== LOC100784258 (L-ascorbate peroxidase) in Glycine max ==

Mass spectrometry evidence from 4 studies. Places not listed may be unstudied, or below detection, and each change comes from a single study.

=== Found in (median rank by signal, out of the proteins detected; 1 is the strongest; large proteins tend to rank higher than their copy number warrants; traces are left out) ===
- leaf [rank 470 of 1900 (3 studies, 380 to 1100)]
- leaf (Glycine max with Tetranychus urticae) [rank 390 of 840 (1 study)]
- root [rank 2800 of 5500 (1 study)]